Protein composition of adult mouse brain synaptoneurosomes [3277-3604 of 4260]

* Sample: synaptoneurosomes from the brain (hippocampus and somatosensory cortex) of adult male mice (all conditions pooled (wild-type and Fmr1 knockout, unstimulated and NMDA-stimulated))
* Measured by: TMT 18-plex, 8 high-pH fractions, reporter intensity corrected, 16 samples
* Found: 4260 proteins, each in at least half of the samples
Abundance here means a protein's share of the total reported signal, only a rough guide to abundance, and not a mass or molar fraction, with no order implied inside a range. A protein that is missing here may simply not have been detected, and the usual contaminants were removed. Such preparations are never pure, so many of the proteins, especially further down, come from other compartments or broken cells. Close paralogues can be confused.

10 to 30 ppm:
symbol	protein id	name
Aatk	Q80YE4	Serine/threonine-protein kinase LMTK1
Ache	P21836	Acetylcholinesterase
Adcy6	Q01341	Adenylate cyclase type 6
Adnp	Q9Z103	Activity-dependent neuroprotector homeobox protein
Adss1	P28650	Adenylosuccinate synthetase isozyme 1
Amdhd2	Q8JZV7	N-acetylglucosamine-6-phosphate deacetylase
Ankrd63	A2ARS0	Ankyrin repeat domain-containing protein 63
Anxa3	O35639	Annexin A3
Apbb1	Q9QXJ1	Amyloid beta precursor protein binding family B member 1
Api5	O35841	Apoptosis inhibitor 5
Aplp1	Q03157	Amyloid beta precursor like protein 1
Apoa1	Q00623	Apolipoprotein A-I
Apod	P51910	Apolipoprotein D
Arc	Q9WV31	Activity-regulated cytoskeleton-associated protein
Arhgef17	Q80U35	Rho guanine nucleotide exchange factor 17
Arl15	Q8BGR6	ADP-ribosylation factor-like protein 15
Arsb	P50429	Arylsulfatase B
Asph	Q8BSY0	Aspartyl/asparaginyl beta-hydroxylase
Asphd2	Q80VP9	Aspartate beta-hydroxylase domain-containing protein 2
Atg2a	Q6P4T0	Autophagy-related protein 2 homolog A
Atl2	Q6PA06	Atlastin-2
Atrnl1	Q6A051	Attractin-like protein 1
Babam1	Q3UI43	BRISC and BRCA1-A complex member 1
Bckdk	O55028	Branched-chain alpha-ketoacid dehydrogenase kinase
Bloc1s1	O55102	Biogenesis of lysosome-related organelles complex 1 subunit 1
Bmpr2	O35607	Bone morphogenetic protein receptor type-2
Brd3	Q8K2F0	Bromodomain-containing protein 3
Bsdc1	Q80Y55	BSD domain-containing protein 1
Cabp1	Q9JLK7	Calcium-binding protein 1
Camk2n1/Camk2n2	Q6QWF9	Calcium/calmodulin-dependent protein kinase II inhibitor 1
Camlg	P49070	Guided entry of tail-anchored proteins factor CAMLG
Capn1	O35350	Calpain-1 catalytic subunit
Ccdc127	Q3TC33	Coiled-coil domain-containing protein 127
Ccdc47	Q9D024	PAT complex subunit CCDC47
Ccdc6	D3YZP9	Coiled-coil domain-containing protein 6
Ccdc85a	Q5SP85	Coiled-coil domain-containing protein 85A
Ccdc85b	Q6PDY0	Coiled-coil domain-containing protein 85B
Ccdc85c	E9Q6B2	Coiled-coil domain-containing protein 85C
Cdc42ep4	Q9JM96	Cdc42 effector protein 4
Cep97	Q9CZ62	Centrosomal protein of 97 kDa
Cirbp	P60824	Cold-inducible RNA-binding protein
Clcc1	Q99LI2	Chloride channel CLIC-like protein 1
Clpb	Q60649	Mitochondrial disaggregase
Cnnm3	Q32NY4	Metal transporter CNNM3
Commd7	Q8BG94	COMM domain-containing protein 7
Copz1	P61924	Coatomer subunit zeta-1
Coq8a	Q60936	Atypical kinase COQ8A, mitochondrial
Crhbp	Q60571	Corticotropin-releasing factor-binding protein
Crot	Q9DC50	Peroxisomal carnitine O-octanoyltransferase
Crtc1	Q68ED7	CREB-regulated transcription coactivator 1
Cul4b	A2A432	Cullin-4B
Cyp2j9	Q924D1	unspecific monooxygenase
Cystm1	Q8K353	Cysteine-rich and transmembrane domain-containing protein 1
D2hgdh	Q8CIM3	D-2-hydroxyglutarate dehydrogenase, mitochondrial
Daglb	Q91WC9	Diacylglycerol lipase-beta
Ddx50	Q99MJ9	ATP-dependent RNA helicase DDX50
Dglucy	Q8BH86	D-glutamate cyclase, mitochondrial
Dph7	Q9CYU6	Diphthine methyltransferase
Dpm1	O70152	Dolichol-phosphate mannosyltransferase subunit 1
Dtnb	O70585	Dystrobrevin beta
Dut	Q9CQ43	Deoxyuridine 5'-triphosphate nucleotidohydrolase
Echdc1	Q9D9V3	Ethylmalonyl-CoA decarboxylase
Efl1	Q8C0D5	Elongation factor-like GTPase 1
Eif3c	Q8R1B4	Eukaryotic translation initiation factor 3 subunit C
Eif3k	Q9DBZ5	Eukaryotic translation initiation factor 3 subunit K
Entpd3	Q8BFW6	Ectonucleoside triphosphate diphosphohydrolase 3
Epha5	Q60629	Ephrin type-A receptor 5
Ephx2	P34914	Bifunctional epoxide hydrolase 2
Eral1	Q9CZU4	GTPase Era, mitochondrial
Ermp1	Q3UVK0	Endoplasmic reticulum metallopeptidase 1
Evi5l	H3BJ67	Ecotropic viral integration site 5 like
Fam114a2	Q8VE88	Protein FAM114A2
Fbxo22	Q78JE5	F-box only protein 22
Fdx2	Q9CPW2	Ferredoxin-2, mitochondrial
Fez1	Q8K0X8	Fasciculation and elongation protein zeta-1
Fhit	O89106	Bis(5'-adenosyl)-triphosphatase
Fkbp3	Q62446	Peptidyl-prolyl cis-trans isomerase FKBP3
Flrt3	Q8BGT1	Leucine-rich repeat transmembrane protein FLRT3
Frmd4a	Q8BIE6	FERM domain-containing protein 4A
Frs2	Q8C180	Fibroblast growth factor receptor substrate 2
Gaa	P70699	Lysosomal alpha-glucosidase
Galc	P54818	Galactocerebrosidase
Gde1	Q9JL56	Glycerophosphodiester phosphodiesterase 1
Get4	Q9D1H7	Golgi to ER traffic protein 4 homolog
Gjc2	Q8BQU6	Gap junction gamma-2 protein
Golgb1	E9QAH1	Golgin B1
Gpcpd1	Q8C0L9	Glycerophosphocholine phosphodiesterase GPCPD1
Grb10	Q60760	Growth factor receptor-bound protein 10
Grip1	Q925T6	Glutamate receptor-interacting protein 1
Hdac11	Q91WA3	Histone deacetylase 11
Hdac6	Q9Z2V5	Protein deacetylase HDAC6
Herc4	Q6PAV2	Probable E3 ubiquitin-protein ligase HERC4
Hspa12b	Q9CZJ2	Heat shock 70 kDa protein 12B
Hspbp1	Q99P31	Hsp70-binding protein 1
Iglon5	Q8HW98	IgLON family member 5
Isca2	Q9DCB8	Iron-sulfur cluster assembly 2 homolog, mitochondrial
Itpk1	Q8BYN3	Inositol-tetrakisphosphate 1-kinase
Jakmip1	Q8BVL9	Janus kinase and microtubule-interacting protein 1
Jam2	Q9JI59	Junctional adhesion molecule B
Jcad	Q5DTX6	Junctional cadherin 5-associated protein
Kazn	Q69ZS8	Kazrin
Kcnab1	P63143	Voltage-gated potassium channel subunit beta-1
Kcnb2	A6H8H5	Potassium voltage-gated channel subfamily B member 2
Kcnd3	Q9Z0V1	A-type voltage-gated potassium channel KCND3
Kcnj6	P48542	G protein-activated inward rectifier potassium channel 2
Kif3c	O35066	Kinesin-like protein KIF3C
Kpna1	Q60960	Importin subunit alpha-5
Kpna4	O35343	Importin subunit alpha-3
Lama2	Q60675	Laminin subunit alpha-2
Lbh	Q9CX60	Protein LBH
Lclat1	Q3UN02	Lysocardiolipin acyltransferase 1
Limd2	Q8BGB5	LIM domain-containing protein 2
Lmo7	E9PYI7	LIM domain only 7
Lnpep	Q8C129	Leucyl-cystinyl aminopeptidase
Lrfn1	Q2WF71	Leucine-rich repeat and fibronectin type III domain-containing protein 1
Lrp1b	Q9JI18	Low-density lipoprotein receptor-related protein 1B
Lrsam1	Q80ZI6	E3 ubiquitin-protein ligase LRSAM1
Lsm1	Q8VC85	U6 snRNA-associated Sm-like protein LSm1
Lysmd1	Q9D0E3	LysM and putative peptidoglycan-binding domain-containing protein 1
M6pr	P24668	Cation-dependent mannose-6-phosphate receptor
Map3k10	Q66L42	Mitogen-activated protein kinase kinase kinase 10
Map3k5	O35099	Mitogen-activated protein kinase kinase kinase 5
Mapk8ip2	Q9ERE9	C-Jun-amino-terminal kinase-interacting protein 2
Mat2b	Q99LB6	Methionine adenosyltransferase 2 subunit beta
Mdp1	Q9D967	Magnesium-dependent phosphatase 1
Megf8	P60882	Multiple epidermal growth factor-like domains protein 8
Micu1	Q8VCX5	Calcium uptake protein 1, mitochondrial
Mmab	Q9D273	Corrinoid adenosyltransferase MMAB
Mrpl16	Q99N93	Large ribosomal subunit protein uL16m
Mrpl37	Q921S7	Large ribosomal subunit protein mL37
Mrpl40	Q9Z2Q5	Large ribosomal subunit protein mL40
Mrps2	Q924T2	Small ribosomal subunit protein uS2m
Mrps23	Q8VE22	Small ribosomal subunit protein mS23
Mtap	Q9CQ65	S-methyl-5'-thioadenosine phosphorylase
Mycbp	Q9EQS3	c-Myc-binding protein
Naa15	Q80UM3	N-alpha-acetyltransferase 15, NatA auxiliary subunit
Nagk	Q9QZ08	N-acetyl-D-glucosamine kinase
Nav3	Q80TN7	Neuron navigator 3
Nek7	Q9ES74	Serine/threonine-protein kinase Nek7
Neurl4	Q5NCX5	Neuralized-like protein 4
Ngly1	Q9JI78	Peptide-N(4)-(N-acetyl-beta-glucosaminyl)asparagine amidase
Nhlrc2	Q8BZW8	NHL repeat-containing protein 2
Nhsl2	B1AXH1	NHS-like protein 2
Nid1	P10493	Nidogen-1
Nolc1	E9Q5C9	Nucleolar and coiled-body phosphoprotein 1
Npy	P57774	Pro-neuropeptide Y
Nr2f1	Q60632	COUP transcription factor 1
Nrbp1	Q99J45	Nuclear receptor-binding protein
Nrp1	P97333	Neuropilin-1
Nsdhl	Q9R1J0	Sterol-4-alpha-carboxylate 3-dehydrogenase, decarboxylating
Nt5m	Q8VCE6	5'(3')-deoxyribonucleotidase, mitochondrial
Nup37	Q9CWU9	Nucleoporin Nup37
Nxf1	Q99JX7	Nuclear RNA export factor 1
Odr4	Q4PJX1	Protein odr-4 homolog
Oxsr1	Q6P9R2	Serine/threonine-protein kinase OSR1
P33monox	Q9DBN4	Putative monooxygenase p33MONOX
Pdcd10	Q8VE70	Programmed cell death protein 10
Pde4a	O89084	3',5'-cyclic-AMP phosphodiesterase 4A
Pdzd2	E9Q1M1	PDZ domain-containing protein 2
Pex5	O09012	Peroxisomal targeting signal 1 receptor
Pfas	Q5SUR0	Phosphoribosylformylglycinamidine synthase
Pfdn6	Q03958	Prefoldin subunit 6
Pgam2	O70250	Phosphoglycerate mutase 2
Pgap1	Q3UUQ7	GPI inositol-deacylase
Phactr2	Q3UQ19	Phosphatase and actin regulator
Phkb	Q7TSH2	Phosphorylase b kinase regulatory subunit beta
Pi4kb	Q8BKC8	Phosphatidylinositol 4-kinase beta
Pikfyve	Q9Z1T6	1-phosphatidylinositol 3-phosphate 5-kinase
Pla2g4e	Q50L42	Cytosolic phospholipase A2 epsilon
Plcd3	Q8K2J0	1-phosphatidylinositol 4,5-bisphosphate phosphodiesterase delta-3
Polr2m	A0A3B2WBC6	Polymerase (RNA) II (DNA directed) polypeptide M
Ppip5k2	Q6ZQB6	Inositol hexakisphosphate and diphosphoinositol-pentakisphosphate kinase 2
Ppp1r14a	Q91VC7	Protein phosphatase 1 regulatory subunit 14A
Prelid3a	Q8VE85	PRELI domain containing protein 3A
Prkaa1	Q5EG47	5'-AMP-activated protein kinase catalytic subunit alpha-1
Prr7	Q3V0I2	Proline-rich protein 7
Ptcd3	Q14C51	Small ribosomal subunit protein mS39
Ptpn1	P35821	Tyrosine-protein phosphatase non-receptor type 1
Ptpre	P49446	Receptor-type tyrosine-protein phosphatase epsilon
Ptrhd1	D3Z4S3	Putative peptidyl-tRNA hydrolase PTRHD1
Pts	Q9R1Z7	6-pyruvoyl tetrahydrobiopterin synthase
Puf60	Q3UEB3	Poly(U)-binding-splicing factor PUF60
Pycr3	Q9DCC4	Pyrroline-5-carboxylate reductase 3
Qki	Q9QYS9	KH domain-containing RNA-binding protein QKI
Rab11fip4	Q8BQP8	Rab11 family-interacting protein 4
Rabggtb	P53612	Geranylgeranyl transferase type-2 subunit beta
Rad23a	P54726	UV excision repair protein RAD23 homolog A
Ralyl	Q8BTF8	RNA-binding Raly-like protein
Raph1	F2Z3U3	Ras association (RalGDS/AF-6) and pleckstrin homology domains 1
Rhbdf1	Q6PIX5	Inactive rhomboid protein 1
Rhof	Q8BYP3	Rho-related GTP-binding protein RhoF
Rnf141	Q99MB7	RING finger protein 141
Rps23	P62267	Small ribosomal subunit protein uS12
Rps6	P62754	Small ribosomal subunit protein eS6
Rtkn	Q8C6B2	Rhotekin
Rtn4ip1	Q924D0	NAD(P)H oxidoreductase RTN4IP1, mitochondrial
Sars2	Q9JJL8	Serine--tRNA ligase, mitochondrial
Sdhd	Q9CXV1	Succinate dehydrogenase [ubiquinone] cytochrome b small subunit, mitochondrial
Sec13	Q9D1M0	Protein SEC13 homolog
Sec61a1	P61620	Protein transport protein Sec61 subunit alpha isoform 1
Sh2b1	Q91ZM2	SH2B adapter protein 1
Shc3	Q61120	SHC-transforming protein 3
Shoc2	O88520	Leucine-rich repeat protein SHOC-2
Shtn1	Q8K2Q9	Shootin-1
Slc12a6	Q924N4	Solute carrier family 12 member 6
Slc25a51	Q5HZI9	Mitochondrial nicotinamide adenine dinucleotide transporter SLC25A51
Slc4a7	Q8BTY2	Sodium bicarbonate cotransporter 3
Slc9a1	Q61165	Sodium/hydrogen exchanger 1
Slitrk4	Q810B8	SLIT and NTRK-like protein 4
Slitrk5	Q810B7	SLIT and NTRK-like protein 5
Smarcc2/Smarcc1	Q6PDG5	SWI/SNF complex subunit SMARCC2
Smpdl3b	P58242	Acid sphingomyelinase-like phosphodiesterase 3b
Snrpd3	P62320	Small nuclear ribonucleoprotein Sm D3
Snx13	Q6PHS6	Sorting nexin-13
Snx18	Q91ZR2	Sorting nexin-18
Snx19	Q6P4T1	Sorting nexin-19
Spata2l	Q8BNN1	Spermatogenesis-associated protein 2-like protein
Spock1	Q62288	Testican-1
Sqstm1	Q64337	Sequestosome-1
Srsf10	Q9R0U0	Serine/arginine-rich splicing factor 10
Stx17	Q9D0I4	Syntaxin-17
Stx2	Q00262	Syntaxin-2
Sun2	Q8BJS4	SUN domain-containing protein 2
Supt16h	Q920B9	FACT complex subunit SPT16
Susd2	Q9DBX3	Sushi domain-containing protein 2
Tamalin	Q9JJA9	General receptor for phosphoinositides 1-associated scaffold protein
Taok3	Q8BYC6	Serine/threonine-protein kinase TAO3
Tenm1	Q9WTS4	Teneurin-1
Tial1/Tia1	P70318	Nucleolysin TIAR
Tiam1	Q60610	Rho guanine nucleotide exchange factor TIAM1
Tmeff2	Q9QYM9	Tomoregulin-2
Tmt1a	Q8C6B0	Methyltransferase like 7A1
Tomm34	Q9CYG7	Mitochondrial import receptor subunit TOM34
Trappc12	Q8K2L8	Trafficking protein particle complex subunit 12
Trip12	G5E870	E3 ubiquitin-protein ligase TRIP12
Tsc1	Q9EP53	Hamartin
Tsc22d3	Q9Z2S7	TSC22 domain family protein 3
Ttl	P38585	Tubulin--tyrosine ligase
Txnrd1	Q9JMH6	Thioredoxin reductase 1, cytoplasmic
Uap1	Q91YN5	UDP-N-acetylhexosamine pyrophosphorylase
Ubl4a	P21126	Ubiquitin-like protein 4A
Ubxn2b	Q0KL01	UBX domain-containing protein 2B
Upf3b	Q3ULL6	UPF3 regulator of nonsense transcripts homolog B (yeast)
Uqcc4	Q6RUT7	Ubiquinol-cytochrome c reductase complex assembly factor 4
Usp32	F8VPZ3	Ubiquitin carboxyl-terminal hydrolase 32
Usp33	Q8R5K2	Ubiquitin carboxyl-terminal hydrolase 33
Usp46	P62069	Ubiquitin carboxyl-terminal hydrolase 46
Vamp3	P63024	Vesicle-associated membrane protein 3
Vars2	Q3U2A8	Valine--tRNA ligase, mitochondrial
Vma22	Q8VE99	Vacuolar ATPase assembly protein VMA22
Vmp1	Q99KU0	Vacuole membrane protein 1
Vps11	Q91W86	Vacuolar protein sorting-associated protein 11 homolog
Vps26c	O35075	Vacuolar protein sorting-associated protein 26C
Vti1a	O89116	Vesicle transport through interaction with t-SNAREs homolog 1A
Washc1	Q8VDD8	WASH complex subunit 1
Washc5	Q8C2E7	WASH complex subunit 5
Wdr54	Q9R0D8	WD repeat-containing protein 54
Wwp2	Q9DBH0	NEDD4-like E3 ubiquitin-protein ligase WWP2
Zfand2b	Q91X58	AN1-type zinc finger protein 2B
Zfr2	E9Q5M4	Zinc finger RNA binding protein 2
Zswim8	Q3UHH1	Zinc finger SWIM domain-containing protein 8

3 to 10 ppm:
gene name	accession	description
4933434E20Rik	Q8R092	Protein C1orf43 homolog
Abracl	Q4KML4	Costars family protein ABRACL
Acy3	Q91XE4	N-acyl-aromatic-L-amino acid amidohydrolase (carboxylate-forming)
Adgrg1	Q8K209	Adhesion G-protein coupled receptor G1
Aimp1	P31230	Aminoacyl tRNA synthase complex-interacting multifunctional protein 1
Alyref/Alyref2	O08583	THO complex subunit 4
Amacr	O09174	Alpha-methylacyl-CoA racemase
Anapc7	Q9WVM3	Anaphase-promoting complex subunit 7
Ap1s1	P61967	AP-1 complex subunit sigma-1A
Arhgap33	Q80YF9	Rho GTPase-activating protein 33
Atxn2l	Q7TQH0	Ataxin-2-like protein
Cacng7	P62956	Voltage-dependent calcium channel gamma-7 subunit
Clcn4	Q61418	H(+)/Cl(-) exchange transporter 4
Csnk1a1	Q8BK63	Casein kinase I isoform alpha
Dact3	Q0PHV7	Dapper homolog 3
Degs1	O09005	Sphingolipid delta(4)-desaturase DES1
Dhx15	O35286	ATP-dependent RNA helicase DHX15
Efnb1	P52795	Ephrin-B1
Elavl4	Q61701	ELAV-like protein 4
Enoph1	Q8BGB7	Enolase-phosphatase E1
Erich5	Q8K0S2	Glutamate-rich protein 5
Fam3c	Q91VU0	Protein FAM3C
Fbxl20	Q9CZV8	F-box/LRR-repeat protein 20
Fbxo6	Q9QZN4	F-box only protein 6
Fga	E9PV24	Fibrinogen alpha chain
Gfpt1	P47856	Glutamine--fructose-6-phosphate aminotransferase [isomerizing] 1
Gna12	P27600	Guanine nucleotide-binding protein subunit alpha-12
Gopc	Q8BH60	Golgi-associated PDZ and coiled-coil motif-containing protein
Gramd1b	Q80TI0	Protein Aster-B
Grm4	Q68EF4	Metabotropic glutamate receptor 4
Kcnh3	Q9WVJ0	Voltage-gated inwardly rectifying potassium channel KCNH3
Kifc2	O08672	Kinesin-like protein KIFC2
Lrrc24	Q8BHA1	Leucine-rich repeat-containing protein 24
Magi3	Q9EQJ9	Membrane-associated guanylate kinase, WW and PDZ domain-containing protein 3
Mcrip1	Q3UGS4	Mapk-regulated corepressor-interacting protein 1
Mios	Q8VE19	GATOR2 complex protein MIOS
Nck1	Q99M51	SH2/SH3 adapter protein Nck1
Nhsl3	A2A7S8	NHS-like protein 3
Nop2	Q922K7	28S rRNA (cytosine-C(5))-methyltransferase
Pank2	Q7M753	Pantothenate kinase 2, mitochondrial
Paox	Q8C0L6	Peroxisomal N(1)-acetyl-spermine/spermidine oxidase
Pdcl	Q9DBX2	Phosducin-like protein
Phf5a	P83870	PHD finger-like domain-containing protein 5A
Pnma8a	Q80VM8	Paraneoplastic antigen-like protein 8A
Ppp1r12c	Q3UMT1	Protein phosphatase 1 regulatory subunit 12C
QNG1	G3X8U3	Queuosine 5'-phosphate N-glycosylase/hydrolase
Rapgef6	Q5NCJ1	Rap guanine nucleotide exchange factor (GEF) 6
Rbm3	O89086	RNA-binding protein 3
Rbsn	Q80Y56	Rabenosyn-5
S1pr1	O08530	Sphingosine 1-phosphate receptor 1
Scrg1	O88745	Scrapie-responsive protein 1
Sf3b4	Q8QZY9	Splicing factor 3B subunit 4
Sh2d5	Q8JZW5	SH2 domain-containing protein 5
Shf	B0R096	Src homology 2 domain containing F
Snx7	Q9CY18	Sorting nexin-7
Sorl1	O88307	Sortilin-related receptor
Spast	Q9QYY8	Spastin
Spred2	Q924S7	Sprouty-related, EVH1 domain-containing protein 2
Syne2	Q6ZWQ0	Nesprin-2
Syt13	Q9EQT6	Synaptotagmin-13
Tbc1d13	Q8R3D1	TBC1 domain family member 13
Tmem209	Q8BRG8	Transmembrane protein 209
Trappc11	B2RXC1	Trafficking protein particle complex subunit 11
Tyro3	P55144	Tyrosine-protein kinase receptor TYRO3
Ubac2	Q8R1K1	Ubiquitin-associated domain-containing protein 2
Wdr82	Q8BFQ4	WD repeat-containing protein 82
Xpnpep3	B7ZMP1	Xaa-Pro aminopeptidase 3